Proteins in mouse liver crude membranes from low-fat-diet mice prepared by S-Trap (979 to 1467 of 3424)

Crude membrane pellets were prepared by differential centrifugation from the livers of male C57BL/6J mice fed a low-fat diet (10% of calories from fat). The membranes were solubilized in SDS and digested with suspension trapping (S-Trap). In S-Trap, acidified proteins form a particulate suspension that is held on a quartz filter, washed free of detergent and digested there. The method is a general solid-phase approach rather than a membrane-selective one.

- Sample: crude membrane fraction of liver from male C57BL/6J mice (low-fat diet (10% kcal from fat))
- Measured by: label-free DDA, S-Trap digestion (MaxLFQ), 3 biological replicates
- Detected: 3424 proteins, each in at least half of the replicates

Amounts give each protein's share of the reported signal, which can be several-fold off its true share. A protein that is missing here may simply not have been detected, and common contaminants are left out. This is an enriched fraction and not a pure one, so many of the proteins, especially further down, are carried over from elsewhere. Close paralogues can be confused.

| gene | abundance (ppm) | seen in | annotated in |
| --- | --- | --- | --- |
| Dad1 | 110 | 3/3 | endoplasmic reticulum |
| Gpx4 | 110 | 3/3 | mitochondrion and cytoplasm |
| Dnaja1 | 110 | 3/3 | membrane and cytoplasm |
| Cyp2c23 | 110 | 3/3 | endoplasmic reticulum and microsome membrane |
| Eif4a3 | 110 | 3/3 | nucleus and cytoplasm |
| Oplah | 110 | 3/3 | cytoplasm and cytosol |
| Rpusd3 | 110 | 3/3 | mitochondrion |
| Anxa7 | 110 | 3/3 |  |
| Aimp2 | 110 | 3/3 | cytoplasm and cytosol |
| Erp44 | 110 | 3/3 | endoplasmic reticulum |
| Abcb7 | 110 | 3/3 | mitochondrion |
| Tmed4 | 110 | 3/3 | endoplasmic reticulum |
| Ddx1 | 110 | 3/3 | nucleus and cytoplasm |
| Lipa | 110 | 3/3 | lysosome |
| Rmdn3 | 110 | 3/3 | mitochondrion and cytoplasm |
| Mtnd1 | 110 | 3/3 | mitochondrion |
| Rab2a | 110 | 3/3 | endoplasmic reticulum and melanosome |
| Ywhah | 110 | 3/3 | cytoplasm |
| Apeh | 110 | 3/3 | cytoplasm |
| Vwa8 | 110 | 3/3 | mitochondrion |
| Ssr3 | 110 | 3/3 | endoplasmic reticulum |
| Sigmar1 | 110 | 3/3 | nucleus and cytoplasmic vesicle |
| Hnrnpf | 110 | 3/3 | nucleus and nucleoplasm |
| Gstm6 | 110 | 3/3 | cytoplasm |
| Ap2b1 | 110 | 3/3 | cell membrane and membrane |
| Aldh16a1 | 110 | 3/3 |  |
| Gimap4 | 110 | 3/3 | cytoplasm and cytosol |
| Ddx39b | 110 | 3/3 | nucleus and cytoplasm |
| Prxl2a | 110 | 3/3 | cytoplasm and secreted |
| Pcyox1 | 110 | 3/3 | lysosome |
| Ube2v1 | 110 | 3/3 | nucleus |
| Ociad1 | 110 | 3/3 | endosome |
| Pdcd6 | 110 | 3/3 | endoplasmic reticulum and cytoplasmic vesicle |
| Ywhaq | 110 | 3/3 | cytoplasm |
| Usp14 | 110 | 3/3 | cytoplasm and cell membrane |
| Fggy | 110 | 3/3 |  |
| Hdgf | 100 | 3/3 | nucleus and cytoplasm |
| Ccz1 | 100 | 3/3 | lysosome |
| Abce1 | 100 | 3/3 | cytoplasm and mitochondrion |
| Echdc1 | 100 | 3/3 | cytoplasm and cytosol |
| Eif4h | 100 | 3/3 | cytoplasm and perinuclear region |
| Etf1 | 100 | 3/3 | cytoplasm |
| Ap1b1 | 100 | 3/3 | cytoplasmic vesicle and clathrin-coated vesicle membrane |
| Dera | 100 | 3/3 | cytoplasm and cytoplasmic granule |
| Rbmxl1 | 100 | 3/3 | nucleus |
| Surf4 | 100 | 3/3 | endoplasmic reticulum and Golgi |
| Aadat | 100 | 3/3 | mitochondrion |
| Slco1a1 | 100 | 3/3 | basolateral cell membrane |
| Tmed2 | 100 | 3/3 | cytoplasmic vesicle membrane and cytoplasmic vesicle |
| Ap2m1 | 100 | 3/3 | cell membrane and membrane |
| Spcs1 | 100 | 3/3 | endoplasmic reticulum |
| Cep350 | 100 | 3/3 | cytoplasm and cytoskeleton |
| Cndp2 | 100 | 3/3 | cytoplasm |
| Glrx | 100 | 3/3 | cytoplasm |
| Opa1 | 100 | 3/3 | mitochondrion |
| Slc35a3 | 100 | 3/3 | Golgi |
| Lrpprc | 100 | 3/3 | mitochondrion and nucleus |
| Mcfd2 | 100 | 3/3 | endoplasmic reticulum and Golgi |
| Eef1a2 | 100 | 3/3 | endoplasmic reticulum |
| Tmed5 | 100 | 3/3 | endoplasmic reticulum and Golgi |
| Irgm1 | 100 | 3/3 | Golgi and cell membrane |
| Cyp2c70 | 99 | 3/3 | endoplasmic reticulum and microsome membrane |
| Carhsp1 | 99 | 3/3 | cytoplasm and p-body |
| P01864 | 99 | 3/3 | secreted |
| Cers2 | 99 | 3/3 | endoplasmic reticulum |
| Cyp51a1 | 98 | 3/3 | endoplasmic reticulum and microsome membrane |
| Gpt2 | 98 | 3/3 |  |
| Rin3 | 98 | 3/3 | cytoplasm and cytoplasmic vesicle |
| Hm13 | 98 | 3/3 | endoplasmic reticulum and membrane |
| Srpra | 98 | 3/3 | endoplasmic reticulum |
| Eif3g | 98 | 3/3 | cytoplasm and nucleus |
| Apoc3 | 98 | 3/3 | secreted |
| Rab5c | 97 | 3/3 | cell membrane and early endosome membrane |
| Naprt | 97 | 3/3 | cytoplasm and cytosol |
| Clybl | 97 | 3/3 | mitochondrion |
| Amt | 97 | 3/3 | mitochondrion |
| Nsdhl | 97 | 3/3 | endoplasmic reticulum and lipid droplet |
| Galk1 | 97 | 3/3 |  |
| Ces1c | 97 | 3/3 | endoplasmic reticulum |
| Vps35 | 97 | 3/3 | cytoplasm and membrane |
| Coq8a | 97 | 3/3 | mitochondrion |
| Hpgd | 97 | 3/3 | cytoplasm |
| Arf5 | 97 | 3/3 | Golgi and cytoplasm |
| Cand1 | 96 | 3/3 | cytoplasm and nucleus |
| Nampt | 96 | 3/3 | nucleus and cytoplasm |
| Scarb2 | 96 | 3/3 | lysosome |
| L2hgdh | 96 | 3/3 | mitochondrion |
| Hsdl2 | 96 | 3/3 | peroxisome and mitochondrion |
| Txn2 | 96 | 3/3 | mitochondrion |
| Cltb | 96 | 3/3 | cytoplasmic vesicle membrane and membrane |
| S100a9 | 96 | 3/3 | secreted and cytoplasm |
| Ddx3x | 96 | 3/3 | cell membrane and nucleus |
| Dnajc3 | 96 | 3/3 | endoplasmic reticulum |
| Elavl1 | 95 | 3/3 | cytoplasm and nucleus |
| Hprt1 | 95 | 3/3 | cytoplasm |
| Ugt3a1 | 95 | 3/3 | membrane |
| Elovl2 | 95 | 3/3 | endoplasmic reticulum |
| Arpc3 | 94 | 3/3 | cytoplasm and cytoskeleton |
| Ap2s1 | 94 | 3/3 | cell membrane and membrane |
| Hnrnph2 | 94 | 3/3 | nucleus and nucleoplasm |
| Fis1 | 94 | 3/3 | mitochondrion and peroxisome |
| Pctp | 94 | 3/3 | cytoplasm |
| Tmbim6 | 94 | 3/3 | endoplasmic reticulum |
| Alyref | 94 | 3/3 | nucleus and cytoplasm |
| Nomo1 | 94 | 3/3 | endoplasmic reticulum |
| A1cf | 94 | 3/3 | nucleus and endoplasmic reticulum |
| Chchd2 | 94 | 3/3 | nucleus and mitochondrion |
| Ahsg | 93 | 3/3 | secreted |
| Ppid | 93 | 3/3 | cytoplasm and nucleus |
| Agpat3 | 93 | 3/3 | endoplasmic reticulum and nucleus |
| Mal2 | 93 | 3/3 | cell membrane and apical cell membrane |
| Cyp20a1 | 93 | 3/3 | membrane |
| Pdzk1 | 93 | 3/3 | membrane and cell membrane |
| Cyp2c55 | 93 | 3/3 | endoplasmic reticulum and microsome membrane |
| Cnpy2 | 93 | 3/3 | endoplasmic reticulum |
| Caprin1 | 92 | 3/3 | cytoplasm and cytoplasmic ribonucleoprotein granule |
| Prodh2 | 92 | 3/3 |  |
| Matr3 | 92 | 3/3 | nucleus |
| Galt | 92 | 3/3 |  |
| Vcl | 92 | 3/3 | cell membrane and cell junction |
| Agpat2 | 92 | 3/3 | endoplasmic reticulum |
| Rpl36a | 91 | 3/3 | cytoplasm |
| Lta4h | 91 | 3/3 | cytoplasm |
| Ggcx | 91 | 3/3 | endoplasmic reticulum |
| Txnrd1 | 91 | 3/3 | cytoplasm |
| Snrpb2 | 91 | 3/3 | nucleus |
| Eif3j1 | 91 | 3/3 | cytoplasm |
| Pdcd6ip | 91 | 3/3 | cytoplasm and cytosol |
| Tmco1 | 91 | 3/3 | endoplasmic reticulum and Golgi |
| Snrpd3 | 90 | 3/3 | cytoplasm and cytosol |
| Acot12 | 90 | 3/3 | cytoplasm and cytosol |
| Zmpste24 | 90 | 3/3 | endoplasmic reticulum and nucleus |
| Eif2s2 | 90 | 3/3 | cytoplasm and cytosol |
| Gjb1 | 90 | 3/3 | cell membrane and cell junction |
| Gstm7 | 90 | 3/3 | cytoplasm |
| Sec24a | 90 | 3/3 | cytoplasmic vesicle and copii-coated vesicle membrane |
| Enpep | 90 | 3/3 | cell membrane |
| Tm7sf2 | 90 | 3/3 | endoplasmic reticulum and microsome membrane |
| Mri1 | 90 | 3/3 | cytoplasm and nucleus |
| Cyp2d11 | 90 | 3/3 | endoplasmic reticulum and microsome membrane |
| Atad3a | 89 | 3/3 | mitochondrion |
| Gss | 89 | 3/3 |  |
| Flna | 89 | 3/3 | cytoplasm and cell cortex |
| Flnb | 89 | 3/3 | cytoplasm and cell cortex |
| Oxsm | 89 | 3/3 | mitochondrion |
| Ehd3 | 89 | 3/3 | recycling endosome membrane and cell membrane |
| Mtx2 | 89 | 3/3 | mitochondrion |
| Eif3a | 89 | 3/3 | cytoplasm and cytoskeleton |
| Gcat | 89 | 3/3 | mitochondrion and nucleus |
| Gpam | 89 | 3/3 | mitochondrion |
| Scpep1 | 88 | 3/3 | secreted |
| Farsa | 88 | 3/3 | cytoplasm |
| Rtcb | 88 | 3/3 | nucleus and cytoplasm |
| Asgr2 | 88 | 3/3 | membrane |
| Fahd1 | 88 | 3/3 | mitochondrion and cytoplasm |
| Hpx | 88 | 3/3 | secreted |
| Mon2 | 88 | 3/3 | early endosome membrane |
| Dhrs7 | 88 | 3/3 | endoplasmic reticulum |
| Set | 88 | 3/3 | cytoplasm and cytosol |
| Cox7a1 | 88 | 3/3 | mitochondrion |
| Sec61g | 88 | 3/3 | endoplasmic reticulum |
| Gprin3 | 88 | 3/3 |  |
| Scrn2 | 87 | 3/3 |  |
| Abca6 | 87 | 3/3 | Golgi |
| Emc7 | 86 | 3/3 | endoplasmic reticulum |
| Rac1 | 86 | 3/3 | cell membrane and melanosome |
| Naxd | 86 | 3/3 | mitochondrion |
| Glod4 | 86 | 3/3 | mitochondrion |
| P01878 | 86 | 3/3 |  |
| Dap3 | 86 | 3/3 | mitochondrion |
| H2-Q10 | 86 | 3/3 | membrane |
| Tpmt | 86 | 3/3 | cytoplasm |
| Srprb | 85 | 3/3 | endoplasmic reticulum |
| Ldb3 | 85 | 2/3 | cytoplasm and perinuclear region |
| Glrx5 | 85 | 3/3 | mitochondrion |
| Ccdc93 | 85 | 3/3 | early endosome |
| Asph | 85 | 3/3 | endoplasmic reticulum and sarcoplasmic reticulum membrane |
| Arcn1 | 84 | 3/3 | cytoplasm and Golgi |
| Txnrd2 | 84 | 3/3 | mitochondrion |
| Lrp1 | 84 | 3/3 | cell membrane and membrane |
| Nsfl1c | 84 | 3/3 | nucleus and Golgi |
| Snrpd1 | 84 | 3/3 | cytoplasm and cytosol |
| Naxe | 84 | 3/3 | mitochondrion and secreted |
| Cpne3 | 83 | 3/3 | nucleus and cytoplasm |
| Psap | 83 | 3/3 | secreted and lysosome |
| Adhfe1 | 83 | 3/3 | mitochondrion |
| Ppp2ca | 83 | 3/3 | cytoplasm and nucleus |
| Col6a1 | 83 | 3/3 | secreted and extracellular space |
| Ppt1 | 83 | 3/3 | lysosome and secreted |
| Ociad2 | 83 | 3/3 | endosome and mitochondrion |
| Ctsz | 83 | 3/3 | lysosome |
| Srsf2 | 82 | 3/3 | nucleus and nucleoplasm |
| Pacsin2 | 82 | 3/3 | cytoplasm and cytoskeleton |
| Snx3 | 82 | 3/3 | early endosome and cytoplasmic vesicle |
| Soat2 | 82 | 3/3 | endoplasmic reticulum |
| Abhd11 | 82 | 3/3 | mitochondrion |
| Dynll2 | 82 | 3/3 | cytoplasm and cytoskeleton |
| Spcs3 | 82 | 3/3 | endoplasmic reticulum |
| Abcb4 | 82 | 3/3 | cell membrane and apical cell membrane |
| Tagln2 | 82 | 3/3 |  |
| Eif3e | 81 | 3/3 | cytoplasm and nucleus |
| Eif3c | 81 | 3/3 | cytoplasm |
| Arf6 | 81 | 3/3 | cytoplasm and cytosol |
| Papss2 | 81 | 3/3 |  |
| Rpl37a | 81 | 3/3 | cytoplasm |
| Pex11a | 81 | 3/3 | peroxisome |
| Chordc1 | 81 | 3/3 |  |
| Dhcr7 | 81 | 3/3 | endoplasmic reticulum |
| Preb | 80 | 3/3 | endoplasmic reticulum and nucleus |
| Myo1c | 80 | 3/3 | cytoplasm and nucleus |
| Xpnpep3 | 80 | 3/3 | mitochondrion and cytoplasm |
| Itpr1 | 80 | 3/3 | endoplasmic reticulum and cytoplasmic vesicle |
| Eif3l | 80 | 3/3 | cytoplasm |
| Ptma | 80 | 3/3 | nucleus |
| Cyp7b1 | 80 | 3/3 | endoplasmic reticulum and microsome membrane |
| Fn1 | 80 | 3/3 | secreted and extracellular space |
| Arl1 | 80 | 3/3 | Golgi and membrane |
| Jchain | 80 | 3/3 | secreted |
| Mtpn | 80 | 3/3 | cytoplasm and nucleus |
| Gabarapl1 | 79 | 3/3 | cytoplasmic vesicle and autophagosome |
| Eif6 | 79 | 3/3 | cytoplasm and nucleus |
| Cisd2 | 79 | 3/3 | endoplasmic reticulum and mitochondrion |
| Yars1 | 79 | 3/3 | cytoplasm and nucleus |
| Nono | 79 | 3/3 | nucleus and nucleolus |
| Cryab | 79 | 3/3 | cytoplasm and cytosol |
| Uggt1 | 79 | 3/3 | endoplasmic reticulum |
| Tor1aip2 | 79 | 3/3 | endoplasmic reticulum and nucleus |
| G6pc1 | 79 | 3/3 | endoplasmic reticulum |
| Hdhd2 | 79 | 3/3 |  |
| Psmg2 | 78 | 2/3 | nucleus |
| Ufc1 | 78 | 3/3 |  |
| Fkbp2 | 78 | 3/3 | endoplasmic reticulum |
| Bcl2l13 | 78 | 3/3 | mitochondrion |
| Hdhd3 | 78 | 3/3 |  |
| Plpbp | 78 | 3/3 |  |
| Larp7 | 78 | 2/3 | nucleus and nucleoplasm |
| Wdr81 | 78 | 3/3 | early endosome membrane and late endosome membrane |
| Mrpl23 | 78 | 3/3 | mitochondrion |
| Tango2 | 77 | 3/3 | cytoplasm and mitochondrion |
| Copz1 | 77 | 3/3 | cytoplasm and Golgi |
| Eif3i | 77 | 3/3 | cytoplasm |
| Sec63 | 77 | 3/3 | endoplasmic reticulum |
| Btf3l4 | 77 | 3/3 |  |
| Auh | 77 | 3/3 | mitochondrion |
| Lonp2 | 77 | 3/3 | peroxisome |
| Gnb2 | 77 | 3/3 | cytoplasm and perinuclear region |
| Egfr | 77 | 3/3 | cell membrane and endoplasmic reticulum |
| Lmnb1 | 76 | 3/3 | nucleus |
| Pgm3 | 76 | 3/3 |  |
| Nceh1 | 76 | 3/3 | cell membrane and microsome |
| Lasp1 | 76 | 3/3 | cytoplasm and cell cortex |
| Prpf19 | 76 | 3/3 | nucleus and nucleoplasm |
| Clpx | 76 | 3/3 | mitochondrion |
| Ptrh2 | 76 | 3/3 | mitochondrion |
| Dnajb11 | 76 | 3/3 | endoplasmic reticulum |
| Ola1 | 76 | 3/3 | cytoplasm and nucleus |
| Atic | 76 | 3/3 | cytoplasm and cytosol |
| Cluh | 76 | 3/3 | cytoplasm and cytoplasmic granule |
| S100a13 | 76 | 3/3 | cytoplasm and secreted |
| Apob | 76 | 3/3 | cytoplasm and secreted |
| Arpc1b | 76 | 3/3 | cytoplasm and cytoskeleton |
| Rtn4ip1 | 76 | 3/3 | mitochondrion |
| S100a10 | 76 | 3/3 |  |
| Dhx9 | 75 | 3/3 | nucleus and nucleoplasm |
| Slc25a42 | 75 | 3/3 | mitochondrion |
| Calm1 | 75 | 3/3 | cytoplasm and cytoskeleton |
| Cops5 | 75 | 3/3 | cytoplasm and cytosol |
| Blmh | 75 | 3/3 | cytoplasm and cytoplasmic granule |
| Fkbp4 | 75 | 3/3 | cytoplasm and cytosol |
| Sts | 75 | 3/3 | microsome membrane and endoplasmic reticulum |
| Dpysl2 | 75 | 3/3 | cytoplasm and cytosol |
| G3bp1 | 75 | 3/3 | cytoplasm and cytosol |
| Kyat1 | 75 | 3/3 | cytoplasm and cytosol |
| Dnajc11 | 74 | 3/3 | mitochondrion |
| Abcg2 | 74 | 3/3 | cell membrane and apical cell membrane |
| Qars1 | 74 | 3/3 | cytoplasm and cytosol |
| Tnni2 | 74 | 2/3 |  |
| Sfxn5 | 74 | 3/3 | mitochondrion |
| Txndc12 | 74 | 3/3 | endoplasmic reticulum |
| Apoo | 74 | 3/3 | mitochondrion and endoplasmic reticulum |
| Iars1 | 74 | 3/3 | cytoplasm and cytosol |
| Vat1 | 74 | 3/3 | cytoplasm and mitochondrion |
| Cope | 74 | 3/3 | cytoplasm and Golgi |
| Coq7 | 73 | 3/3 | mitochondrion |
| Snrpe | 73 | 3/3 | cytoplasm and cytosol |
| Pgghg | 73 | 3/3 |  |
| Sirt5 | 73 | 3/3 | mitochondrion and cytoplasm |
| Rhot1 | 73 | 3/3 | mitochondrion |
| Cdh2 | 73 | 3/3 | cell membrane and sarcolemma |
| Sntb1 | 73 | 3/3 | cell membrane and sarcolemma |
| Acp1 | 72 | 3/3 | cytoplasm |
| Tln1 | 72 | 3/3 | cell projection and ruffle membrane |
| Eif1 | 72 | 3/3 | cytoplasm |
| Acot2 | 72 | 3/3 | mitochondrion |
| Idh3g | 72 | 3/3 | mitochondrion |
| Lcp1 | 72 | 3/3 | cytoplasm and cytoskeleton |
| Dync1h1 | 72 | 3/3 | cytoplasm and cytoskeleton |
| Pkn1 | 72 | 3/3 | cytoplasm and nucleus |
| Mtco1 | 71 | 3/3 | mitochondrion |
| Rtn4 | 71 | 3/3 | endoplasmic reticulum and cell membrane |
| Acacb | 71 | 3/3 | mitochondrion |
| Tmem11 | 71 | 3/3 | mitochondrion |
| Ufm1 | 71 | 3/3 | nucleus and cytoplasm |
| Hao1 | 71 | 3/3 | peroxisome |
| Pgrmc2 | 71 | 3/3 | membrane and nucleus |
| Abcb10 | 71 | 3/3 | mitochondrion |
| Timm13 | 71 | 3/3 | mitochondrion |
| Fkbp11 | 70 | 3/3 | membrane |
| Dcn | 70 | 3/3 | secreted and extracellular space |
| Mbl1 | 70 | 3/3 | secreted |
| Atp6v1a | 70 | 3/3 | cytoplasm and cytosol |
| Ces1e | 70 | 3/3 | endoplasmic reticulum and microsome membrane |
| Ahsa1 | 70 | 3/3 | cytoplasm and cytosol |
| Rint1 | 70 | 3/3 | cytoplasm and endoplasmic reticulum |
| Ctnna1 | 70 | 3/3 | cytoplasm and cytoskeleton |
| Tnnt3 | 70 | 2/3 |  |
| Tomm20 | 70 | 3/3 | mitochondrion |
| Derl1 | 70 | 3/3 | endoplasmic reticulum |
| Eif5 | 70 | 3/3 | cytoplasm |
| Coq3 | 69 | 3/3 | mitochondrion |
| Shpk | 69 | 3/3 | cytoplasm |
| Tomm40 | 69 | 3/3 | mitochondrion |
| Camk2d | 69 | 3/3 | cell membrane and sarcolemma |
| Stt3b | 69 | 3/3 | endoplasmic reticulum |
| Gna11 | 69 | 3/3 | cell membrane and cytoplasm |
| Elob | 69 | 3/3 | nucleus |
| H1-1 | 69 | 3/3 | nucleus and chromosome |
| Pon2 | 69 | 3/3 | membrane |
| Ca1 | 69 | 3/3 | cytoplasm |
| Scly | 69 | 3/3 | cytoplasm and cytosol |
| Dnaja3 | 69 | 3/3 | mitochondrion and cytoplasm |
| Aimp1 | 69 | 3/3 | nucleus and cytoplasm |
| H1-5 | 69 | 3/3 | nucleus and chromosome |
| Sec11a | 68 | 3/3 | endoplasmic reticulum |
| Atp1b3 | 68 | 3/3 | apical cell membrane and basolateral cell membrane |
| Ppif | 68 | 3/3 | mitochondrion |
| Kras | 68 | 3/3 | cell membrane and endomembrane system |
| Ethe1 | 68 | 3/3 | cytoplasm and nucleus |
| Sfxn2 | 68 | 3/3 | mitochondrion |
| Fermt2 | 68 | 3/3 | cytoplasm and cell cortex |
| Sri | 68 | 3/3 | cytoplasm and sarcoplasmic reticulum membrane |
| Slc25a21 | 68 | 3/3 | mitochondrion |
| Rbp1 | 67 | 3/3 | cytoplasm and lipid droplet |
| Gusb | 67 | 3/3 | lysosome and endoplasmic reticulum |
| Higd1a | 67 | 3/3 | mitochondrion |
| Ifi35 | 67 | 3/3 | cytoplasm and nucleus |
| Tardbp | 67 | 3/3 | nucleus and cytoplasm |
| Snx2 | 67 | 3/3 | early endosome membrane and cell projection |
| Synj2bp | 67 | 3/3 | mitochondrion and cytoplasm |
| Man2b1 | 67 | 3/3 | lysosome |
| Cenpv | 67 | 3/3 | chromosome and centromere |
| Fam136a | 67 | 3/3 |  |
| Tfam | 67 | 3/3 | mitochondrion and nucleus |
| Atp6v0d1 | 67 | 3/3 | membrane and lysosome |
| Atl2 | 67 | 3/3 | endoplasmic reticulum |
| P06330 | 66 | 3/3 |  |
| Ttc39c | 66 | 3/3 |  |
| Hrg | 66 | 3/3 | secreted |
| Hnrnpa1 | 66 | 3/3 | nucleus and cytoplasm |
| Ugt1a9 | 66 | 3/3 | endoplasmic reticulum |
| Sgpl1 | 66 | 3/3 | endoplasmic reticulum |
| Psmb9 | 66 | 3/3 | cytoplasm and nucleus |
| Cops8 | 66 | 3/3 | cytoplasm and nucleus |
| Myh2 | 66 | 3/3 | cytoplasm and myofibril |
| Mix23 | 66 | 3/3 |  |
| Pdhx | 66 | 3/3 | mitochondrion |
| Spcs2 | 66 | 3/3 | endoplasmic reticulum |
| Gck | 65 | 3/3 | cytoplasm and nucleus |
| Cmas | 65 | 3/3 | nucleus |
| Adi1 | 65 | 3/3 | cytoplasm and nucleus |
| Skp1 | 65 | 3/3 |  |
| Snrpa | 65 | 3/3 | nucleus |
| Pex16 | 65 | 3/3 | peroxisome |
| Nop56 | 65 | 3/3 | nucleus and nucleolus |
| Erap1 | 65 | 3/3 | endoplasmic reticulum |
| Ctnnb1 | 65 | 3/3 | cytoplasm and nucleus |
| Slc22a1 | 64 | 3/3 | basolateral cell membrane and apical cell membrane |
| Ccs | 64 | 3/3 | cytoplasm |
| Sf3a2 | 64 | 3/3 | nucleus |
| Mavs | 64 | 3/3 | mitochondrion and peroxisome |
| Sqor | 64 | 3/3 | mitochondrion |
| Osbpl1a | 64 | 3/3 | late endosome |
| Idi1 | 64 | 3/3 | peroxisome |
| Dhcr24 | 64 | 3/3 | endoplasmic reticulum and Golgi |
| Tmed9 | 64 | 3/3 | endoplasmic reticulum and Golgi |
| Mtdh | 64 | 3/3 | endoplasmic reticulum and nucleus |
| Bzw1 | 64 | 3/3 |  |
| Coq6 | 64 | 3/3 | mitochondrion and Golgi |
| Actr1b | 64 | 3/3 | cytoplasm and cytoskeleton |
| Arpc1a | 64 | 3/3 | cytoplasm and cytoskeleton |
| Ctnnd1 | 63 | 3/3 | cell junction and adherens junction |
| Crip2 | 63 | 3/3 |  |
| Pmm2 | 63 | 3/3 | cytoplasm |
| Eloc | 63 | 3/3 | nucleus |
| Paics | 63 | 3/3 |  |
| Dhtkd1 | 63 | 3/3 | mitochondrion |
| Kpnb1 | 63 | 3/3 | cytoplasm and nucleus |
| Srsf1 | 63 | 3/3 | cytoplasm and nucleus |
| Cyp2c54 | 63 | 3/3 | endoplasmic reticulum and microsome membrane |
| Fus | 63 | 3/3 | nucleus |
| Nmt1 | 63 | 3/3 | cytoplasm and cytosol |
| Ces2c | 62 | 3/3 | microsome and endoplasmic reticulum |
| Timm50 | 62 | 3/3 | mitochondrion |
| Gne | 62 | 3/3 | cytoplasm and cytosol |
| Sh3bgrl | 62 | 3/3 | cytoplasm and cytosol |
| Hspa1b | 62 | 3/3 | cytoplasm and cytoskeleton |
| Ptgr2 | 62 | 3/3 | cytoplasm |
| Myl3 | 62 | 2/3 |  |
| Pigr | 62 | 3/3 | cell membrane and secreted |
| Clic4 | 62 | 3/3 | cytoplasm and cytoskeleton |
| Arl8b | 62 | 3/3 | late endosome membrane and lysosome |
| Slc25a12 | 62 | 3/3 | mitochondrion |
| Nars1 | 62 | 3/3 | cytoplasm |
| Pkm | 62 | 3/3 | cytoplasm and nucleus |
| Myo1b | 61 | 3/3 |  |
| Magt1 | 61 | 3/3 | cell membrane and endoplasmic reticulum |
| Calu | 61 | 3/3 | endoplasmic reticulum and Golgi |
| Cse1l | 61 | 3/3 | cytoplasm and nucleus |
| Fkbp8 | 61 | 3/3 | mitochondrion |
| Rab6a | 61 | 3/3 | Golgi and cytoplasmic vesicle |
| P01723 | 61 | 3/3 |  |
| Dusp3 | 61 | 3/3 | nucleus and cytoplasm |
| Mars1 | 61 | 3/3 | cytoplasm and cytosol |
| Macrod1 | 61 | 3/3 | nucleus |
| Upf1 | 61 | 3/3 | cytoplasm and p-body |
| Ceacam1 | 61 | 3/3 | cell membrane and lateral cell membrane |
| Mtx1 | 61 | 3/3 | mitochondrion |
| Eif3d | 61 | 3/3 | cytoplasm |
| Mcee | 61 | 3/3 | mitochondrion |
| Arl3 | 60 | 3/3 | Golgi and cytoplasm |
| Atp5mc2 | 60 | 3/3 | mitochondrion |
| Arl6ip1 | 60 | 3/3 | endomembrane system and endoplasmic reticulum |
| Tpm4 | 60 | 3/3 | cytoplasm and cytoskeleton |
| Mrpl16 | 60 | 3/3 | mitochondrion |
| Selenbp2 | 60 | 3/3 | nucleus and cytoplasm |
| Rmdn2 | 60 | 3/3 | membrane and cytoplasm |
| Psmd5 | 60 | 3/3 |  |
| As3mt | 60 | 3/3 | cytoplasm and cytosol |
| Glrx3 | 60 | 3/3 | cytoplasm and cytosol |
| Ighg2b | 60 | 3/3 | cell membrane and secreted |
| Slc39a14 | 60 | 3/3 | cell membrane and apical cell membrane |
| Picalm | 60 | 3/3 | cell membrane and membrane |
| Prelp | 59 | 3/3 | secreted and extracellular space |
| Edf1 | 59 | 3/3 | cytoplasm and nucleus |
| Srsf7 | 59 | 3/3 | nucleus and cytoplasm |
| Cept1 | 59 | 3/3 | endoplasmic reticulum and nucleus |
| Cyp4v2 | 59 | 3/3 | endoplasmic reticulum |
| Abcc6 | 59 | 3/3 | basolateral cell membrane and basal cell membrane |
| Pxmp4 | 59 | 3/3 | peroxisome |
| Gcsh | 59 | 3/3 | mitochondrion |
| Prrc1 | 59 | 3/3 | Golgi and cytoplasm |
| Timm44 | 59 | 3/3 | mitochondrion |
| Adrm1 | 59 | 3/3 | cytoplasm and nucleus |
| Slc4a4 | 59 | 3/3 | basolateral cell membrane and cell membrane |
| Alcam | 59 | 3/3 | cell membrane and cell projection |
| Man2a1 | 59 | 3/3 | Golgi |
| Stat1 | 59 | 3/3 | cytoplasm and nucleus |
| Pitpna | 59 | 3/3 | cytoplasm and nucleus |
| Pex6 | 59 | 3/3 | cytoplasm and cytosol |
| Des | 59 | 3/3 | cytoplasm and myofibril |
| Ergic1 | 58 | 3/3 | endoplasmic reticulum and Golgi |
| Ostf1 | 58 | 3/3 | cytoplasm |
| Cyp2b9 | 58 | 3/3 | endoplasmic reticulum and microsome membrane |
| Itih2 | 58 | 3/3 | secreted |
| Top1 | 58 | 3/3 | nucleus and nucleolus |
| Dpp3 | 58 | 3/3 | cytoplasm and cytosol |
| Dynlrb1 | 58 | 3/3 | cytoplasm and cytoskeleton |
| Gstm4 | 58 | 3/3 | cytoplasm |
| Mrc1 | 58 | 3/3 | endosome membrane and cell membrane |
| Hsd3b7 | 58 | 3/3 | endoplasmic reticulum |
| Iars2 | 58 | 3/3 | mitochondrion |
| Acsm3 | 58 | 3/3 | mitochondrion |
| Tlcd4 | 58 | 3/3 | membrane |
| P01843 | 58 | 3/3 |  |
| Cd82 | 58 | 3/3 | cell membrane and cytoplasmic vesicle |
| Pals2 | 57 | 3/3 | membrane |
| Ipo7 | 57 | 3/3 | cytoplasm and nucleus |
| Eif2b4 | 57 | 3/3 | cytoplasm and cytosol |
| Mlycd | 57 | 3/3 | cytoplasm and mitochondrion |
| Ppm1a | 57 | 3/3 | nucleus and cytoplasm |
| Myh4 | 57 | 3/3 | cytoplasm and myofibril |
| Pmpcb | 57 | 3/3 | mitochondrion |
| Sars1 | 57 | 3/3 | cytoplasm and nucleus |
| Hsd17b7 | 57 | 3/3 | endoplasmic reticulum |
| Anp32b | 57 | 3/3 | nucleus |
| Etnppl | 57 | 3/3 | mitochondrion |
| Kng1 | 56 | 3/3 | secreted and extracellular space |
| Vtn | 56 | 3/3 | secreted and extracellular space |
| Stoml2 | 56 | 3/3 | cell membrane and mitochondrion |